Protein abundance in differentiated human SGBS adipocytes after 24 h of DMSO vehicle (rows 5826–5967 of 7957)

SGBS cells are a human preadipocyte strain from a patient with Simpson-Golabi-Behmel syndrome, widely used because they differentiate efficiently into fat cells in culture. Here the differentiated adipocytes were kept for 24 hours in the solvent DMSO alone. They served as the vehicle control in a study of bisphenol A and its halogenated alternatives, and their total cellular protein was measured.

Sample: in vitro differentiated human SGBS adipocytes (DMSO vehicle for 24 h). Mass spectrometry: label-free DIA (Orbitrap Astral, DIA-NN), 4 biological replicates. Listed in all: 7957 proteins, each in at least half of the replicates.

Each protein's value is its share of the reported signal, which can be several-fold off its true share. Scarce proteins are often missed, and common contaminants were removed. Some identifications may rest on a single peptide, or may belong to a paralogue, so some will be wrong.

CPE (Carboxypeptidase E): 2.4 ppm; TBC1D8B (TBC1 domain family member 8B): 2.4 ppm; SPG11 (Spatacsin): 2.4 ppm; HERPUD1 (Homocysteine-responsive endoplasmic reticulum-resident ubiquitin-like domain member 1 protein): 2.4 ppm; AGA (N(4)-(beta-N-acetylglucosaminyl)-L-asparaginase): 2.4 ppm; ZC3H4 (Zinc finger CCCH domain-containing protein 4): 2.4 ppm; WDR35 (WD repeat-containing protein 35): 2.4 ppm; CREB1 (Cyclic AMP-responsive element-binding protein 1): 2.4 ppm; CRIM1 (Cysteine-rich motor neuron 1 protein): 2.4 ppm; CUEDC2 (CUE domain-containing protein 2): 2.4 ppm; EPHB2 (Ephrin type-B receptor 2): 2.4 ppm; LRRC14 (Leucine-rich repeat-containing protein 14): 2.4 ppm; RXRA (Retinoic acid receptor RXR-alpha): 2.4 ppm; PARD3B (Partitioning defective 3 homolog B): 2.4 ppm; SLC49A4 (Solute carrier family 49 member 4): 2.4 ppm; DNAJC21 (DnaJ homolog subfamily C member 21): 2.4 ppm.
POLG (DNA polymerase subunit gamma-1): 2.4 ppm; PEX7 (Peroxisomal targeting signal 2 receptor): 2.4 ppm; EBF1 (Transcription factor COE1): 2.4 ppm; AXL (Tyrosine-protein kinase receptor UFO): 2.4 ppm; PLA2R1 (Secretory phospholipase A2 receptor): 2.4 ppm; SLC6A8 (Sodium- and chloride-dependent creatine transporter 1): 2.4 ppm; OGDHL (2-oxoglutarate dehydrogenase-like, mitochondrial): 2.4 ppm; PCNT (Pericentrin): 2.4 ppm; SMAD5 (Mothers against decapentaplegic homolog 5): 2.4 ppm; GLYAT (Glycine N-acyltransferase): 2.4 ppm; ANKH (Mineralization regulator ANKH): 2.4 ppm; CHI3L2 (Chitinase-3-like protein 2): 2.4 ppm; GPALPP1 (GPALPP motifs-containing protein 1): 2.4 ppm; BCL10 (B-cell lymphoma/leukemia 10): 2.4 ppm; BUD31 (Protein BUD31 homolog): 2.3 ppm; TUBGCP5 (Gamma-tubulin complex component 5): 2.3 ppm.
ATG2B (Autophagy-related protein 2 homolog B): 2.3 ppm; STEAP2 (Metalloreductase STEAP2): 2.3 ppm; VRK1 (Serine/threonine-protein kinase VRK1): 2.3 ppm; SERPINB2 (Plasminogen activator inhibitor 2): 2.3 ppm; NDUFA1 (NADH dehydrogenase [ubiquinone] 1 alpha subcomplex subunit 1): 2.3 ppm; CIAO2B (Cytosolic iron-sulfur assembly component 2B): 2.3 ppm; CCNT1 (Cyclin-T1): 2.3 ppm; NXPH4 (Neurexophilin-4): 2.3 ppm; ACADL (Long-chain specific acyl-CoA dehydrogenase, mitochondrial): 2.3 ppm; C7orf25 (UPF0415 protein C7orf25): 2.3 ppm; PAN3 (PAN2-PAN3 deadenylation complex subunit PAN3): 2.3 ppm; CYB5D2 (Neuferricin): 2.3 ppm; NUS1 (Dehydrodolichyl diphosphate synthase complex subunit NUS1): 2.3 ppm; PARVB (Beta-parvin): 2.3 ppm; FOXO3 (Forkhead box protein O3): 2.3 ppm; TRAF3IP2 (E3 ubiquitin ligase TRAF3IP2): 2.3 ppm.
OGFOD2 (2-oxoglutarate and iron-dependent oxygenase domain-containing protein 2): 2.3 ppm; IFNGR1 (Interferon gamma receptor 1): 2.3 ppm; C6orf89 (Bombesin receptor-activated protein C6orf89): 2.3 ppm; TTI2 (TELO2-interacting protein 2): 2.3 ppm; PLPP6 (Polyisoprenoid diphosphate/phosphate phosphohydrolase PLPP6): 2.3 ppm; CERS6 (Ceramide synthase 6): 2.3 ppm; LRP1B (Low-density lipoprotein receptor-related protein 1B): 2.3 ppm; RBM27 (RNA-binding protein 27): 2.3 ppm; SLC19A1 (Reduced folate transporter): 2.3 ppm; POLR2G (DNA-directed RNA polymerase II subunit RPB7): 2.3 ppm; TLCD4 (TLC domain-containing protein 4): 2.3 ppm; C1S (Complement C1s subcomponent): 2.3 ppm; INPP5A (Inositol polyphosphate-5-phosphatase A): 2.3 ppm; RBM15B (Putative RNA-binding protein 15B): 2.3 ppm; ZFAND2B (AN1-type zinc finger protein 2B): 2.3 ppm; DDX39A (ATP-dependent RNA helicase DDX39A): 2.3 ppm.
UPF3B (Regulator of nonsense transcripts 3B): 2.3 ppm; MAPK10 (Mitogen-activated protein kinase 10): 2.3 ppm; WDR45 (WD repeat domain phosphoinositide-interacting protein 4): 2.2 ppm; PUM2 (Pumilio homolog 2): 2.2 ppm; MCM7 (DNA replication licensing factor MCM7): 2.2 ppm; CASP9 (Caspase-9): 2.2 ppm; KLHL42 (Kelch-like protein 42): 2.2 ppm; UQCC5 (Ubiquinol-cytochrome c reductase complex assembly factor 5): 2.2 ppm; TMEM231 (Transmembrane protein 231): 2.2 ppm; RGP1 (RAB6A-GEF complex partner protein 2): 2.2 ppm; NUCB1 (Nucleobindin-1): 2.2 ppm; C6orf136 (Uncharacterized protein C6orf136): 2.2 ppm; CCDC9 (Coiled-coil domain-containing protein 9): 2.2 ppm; STAMBPL1 (AMSH-like protease): 2.2 ppm; ITGBL1 (Integrin beta-like protein 1): 2.2 ppm; RAPGEF6 (Rap guanine nucleotide exchange factor 6): 2.2 ppm.
NPM3 (Nucleoplasmin-3): 2.2 ppm; NOM1 (Nucleolar MIF4G domain-containing protein 1): 2.2 ppm; DNASE1L1 (Deoxyribonuclease-1-like 1): 2.2 ppm; KDM3B (Lysine-specific demethylase 3B): 2.2 ppm; GK2 (Glycerol kinase 2): 2.2 ppm; RBM42 (RNA-binding protein 42): 2.2 ppm; WHAMM (WASP homolog-associated protein with actin, membranes and microtubules): 2.2 ppm; ACSM3 (Acyl-coenzyme A synthetase ACSM3, mitochondrial): 2.2 ppm; SMCHD1 (Structural maintenance of chromosomes flexible hinge domain-containing protein 1): 2.2 ppm; FASTKD1 (FAST kinase domain-containing protein 1, mitochondrial): 2.2 ppm; NAGPA (N-acetylglucosamine-1-phosphodiester alpha-N-acetylglucosaminidase): 2.2 ppm; THOC6 (THO complex subunit 6): 2.2 ppm; TWNK (Twinkle mtDNA helicase): 2.2 ppm; PRKD1 (Serine/threonine-protein kinase D1): 2.2 ppm; IK (Protein Red): 2.2 ppm; CARD6 (Caspase recruitment domain-containing protein 6): 2.2 ppm.
CANT1 (Soluble calcium-activated nucleotidase 1): 2.2 ppm; SRFBP1 (Serum response factor-binding protein 1): 2.2 ppm; SYNJ2 (Synaptojanin-2): 2.2 ppm; JMJD8 (JmjC domain-containing protein 8): 2.2 ppm; TTC13 (Tetratricopeptide repeat protein 13): 2.2 ppm; RAB19 (Ras-related protein Rab-19): 2.2 ppm; TELO2 (Telomere length regulation protein TEL2 homolog): 2.2 ppm; RNF123 (E3 ubiquitin-protein ligase RNF123): 2.2 ppm; GPCPD1 (Glycerophosphocholine phosphodiesterase GPCPD1): 2.2 ppm; SREK1 (Splicing regulatory glutamine/lysine-rich protein 1): 2.2 ppm; ABAT (4-aminobutyrate aminotransferase, mitochondrial): 2.2 ppm; MED20 (Mediator of RNA polymerase II transcription subunit 20): 2.2 ppm; MICAL1 ([F-actin]-monooxygenase MICAL1): 2.2 ppm; GNPTAB (N-acetylglucosamine-1-phosphotransferase subunits alpha/beta): 2.2 ppm; ANGEL2 (Protein angel homolog 2): 2.2 ppm; HCAR3 (Hydroxycarboxylic acid receptor 3): 2.2 ppm.
RNF5 (E3 ubiquitin-protein ligase RNF5): 2.2 ppm; SAMD9 (Sterile alpha motif domain-containing protein 9): 2.2 ppm; CRTC3 (CREB-regulated transcription coactivator 3): 2.2 ppm; ZFAND6 (AN1-type zinc finger protein 6): 2.1 ppm; AMOTL2 (Angiomotin-like protein 2): 2.1 ppm; TLE1 (Transducin-like enhancer protein 1): 2.1 ppm; PPIL2 (RING-type E3 ubiquitin-protein ligase PPIL2): 2.1 ppm; ERBB2 (Receptor tyrosine-protein kinase erbB-2): 2.1 ppm; ZFYVE19 (Abscission/NoCut checkpoint regulator): 2.1 ppm; CTDSP1 (Carboxy-terminal domain RNA polymerase II polypeptide A small phosphatase 1): 2.1 ppm; ANKRD52 (Serine/threonine-protein phosphatase 6 regulatory ankyrin repeat subunit C): 2.1 ppm; POP4 (Ribonuclease P protein subunit p29): 2.1 ppm; YEATS4 (YEATS domain-containing protein 4): 2.1 ppm; STK17B (Serine/threonine-protein kinase 17B): 2.1 ppm; TLR3 (Toll-like receptor 3): 2.1 ppm; HACD1 (Very-long-chain (3R)-3-hydroxyacyl-CoA dehydratase 1): 2.1 ppm.
REXO4 (RNA exonuclease 4): 2.1 ppm; MARCO (Macrophage receptor MARCO): 2.1 ppm; MXRA7 (Matrix-remodeling-associated protein 7): 2.1 ppm; MALT1 (Mucosa-associated lymphoid tissue lymphoma translocation protein 1): 2.1 ppm; UBE2J2 (Ubiquitin-conjugating enzyme E2 J2): 2.1 ppm; DUSP14 (Dual specificity protein phosphatase 14): 2.1 ppm; KLHL36 (Kelch-like protein 36): 2.1 ppm; CCDC85B (Coiled-coil domain-containing protein 85B): 2.1 ppm; DDX56 (Probable ATP-dependent RNA helicase DDX56): 2.1 ppm; TMEM94 (Transmembrane protein 94): 2.1 ppm; F3 (Tissue factor): 2.1 ppm; SLC26A11 (Sodium-independent sulfate anion transporter): 2.1 ppm; NOTCH3 (Neurogenic locus notch homolog protein 3): 2.1 ppm; CERS5 (Ceramide synthase 5): 2.1 ppm.